## NAN1, NET1-associated nuclear protein 1, Saccharomyces cerevisiae [Q02931]

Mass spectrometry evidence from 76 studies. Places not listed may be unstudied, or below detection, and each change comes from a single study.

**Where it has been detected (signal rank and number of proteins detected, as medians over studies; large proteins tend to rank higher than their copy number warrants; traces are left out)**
- cultured cells: #1000 of 3300 (67 studies, middle half 760 to 1400)

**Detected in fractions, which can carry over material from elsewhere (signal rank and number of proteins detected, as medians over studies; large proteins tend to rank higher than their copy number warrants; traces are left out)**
- cultured cells, chromatin: #120 of 4300 (2 studies, 99 to 140)
- cultured cells, 24,000 g pellet: #180 of 3400 (1 study)
- cultured cells, pellet fraction (high molecular weight complexes): #97 of 830 (1 study)
- cultured cells, 12,000 g pellet: #210 of 3600 (1 study)
- cultured cells, ribosomes: #160 of 1900 (1 study)
- cultured cells, 78,000 g pellet: #220 of 2800 (1 study)
- cultured cells, 6,000 g pellet: #310 of 4000 (1 study)
- cultured cells, nucleus: #340 of 3400 (1 study)
- cultured cells, crude membranes: #370 of 3500 (1 study)
- cultured cells, 1,000 g pellet: #490 of 3900 (1 study)
- cultured cells, insoluble fraction: #480 of 3000 (2 studies, 330 to 630)
- cultured cells, 3,000 g pellet: #540 of 3900 (1 study)
- cultured cells, mitochondria: #520 of 3000 (1 study)
- cultured cells, soluble fraction: #730 of 2700 (1 study)

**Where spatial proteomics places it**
- nucleus: yeast cells

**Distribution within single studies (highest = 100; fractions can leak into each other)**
- fractions of cultured cells: crude membranes 100, ER membranes, Rtn1 immunoisolation 72, whole 61, carbonate-washed membranes 41
- fractions of cultured cells: 24,000 g pellet 100, 12,000 g pellet 84, 78,000 g pellet 80, 6,000 g pellet 66, down to cytosol 12

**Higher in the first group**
- 2 h recovery vs YPE growth, wild type, in Saccharomyces cerevisiae cells: 2× (n=3)

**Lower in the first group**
- stationary phase vs logarithmic phase, both in YPD medium, in Saccharomyces cerevisiae cells: quantified only in YPD log phase (n=2)
- tunicamycin (4 h) vs untreated, in wild-type Saccharomyces cerevisiae cells grown in SCD medium: 2× (n=4)
- tunicamycin (4 h) vs untreated, in rpn4 deletion cells, in wild-type Saccharomyces cerevisiae cells grown in SCD medium: 1.7× (n=4)
- 46 °C for 10 min vs 25 °C, in soluble fraction of Saccharomyces cerevisiae cultures: 2.3× (n=3)
- Zeocin vs untreated, in wild-type cells, in chromatin fraction of alpha-factor G1-arrested Saccharomyces cerevisiae cells: 2.1× (n=3)
- 42 °C for 60 min vs 25 °C, Hsf1-depleted Msn2/4-deleted cells, in Saccharomyces cerevisiae cells: 1.5× (n=3)
- Hsf1 depletion with Msn2/Msn4 deletion vs wild type, at 42 °C for 60 min, in Saccharomyces cerevisiae cells: 1.9× (n=3)
- 42 °C for 30 min vs 25 °C, Hsf1-depleted Msn2/4-deleted cells, in Saccharomyces cerevisiae anchor-away strain cells: 1.5× (n=3)
- desiccated and rehydrated soluble fraction vs total lysate, in clarified lysate of Saccharomyces cerevisiae BY4742 cells from log-phase culture: 2.3× (n=3)
- 8 mM DTT (2 h) vs untreated, in whole-cell homogenate of Saccharomyces cerevisiae (strain SSY122) cells grown in SCD medium: 1.5× (n=3)
- 2 ug/ml tunicamycin (3 h) vs untreated, in whole-cell homogenate of Saccharomyces cerevisiae (strain SSY122) cells grown in SCD medium: 1.8× (n=3)
- ethanol vs glucose as carbon source, wild type, in Saccharomyces cerevisiae cells: 1.9× (n=4)

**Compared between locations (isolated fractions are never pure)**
- pellet vs supernatant fraction, unstressed, in high-speed sedimentation fractions of cross-linked lysate of Saccharomyces cerevisiae cells expressing Myc-tagged Tpk3: 88× higher (n=3)
- Elo3-isolated ER membranes vs whole cell lysate, in Saccharomyces cerevisiae cells expressing Elo3 bait grown in SCD complete medium: 2.2× lower (n=3)
- Rtn1-isolated ER membranes vs whole cell lysate, in Saccharomyces cerevisiae cells expressing Rtn1 bait grown in SCD complete medium: 2.7× lower (n=3)

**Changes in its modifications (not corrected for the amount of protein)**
- S413 phosphorylation (Q02931): starvation vs exponential growth, in Saccharomyces cerevisiae BY4741 cells: 3.1× higher (n=2)
- S420 phosphorylation (Q02931): nitrogen starvation vs exponential growth, wild type, in Saccharomyces cerevisiae wild-type cells grown in synthetic dextrose complete medium: 1.8× lower (n=6)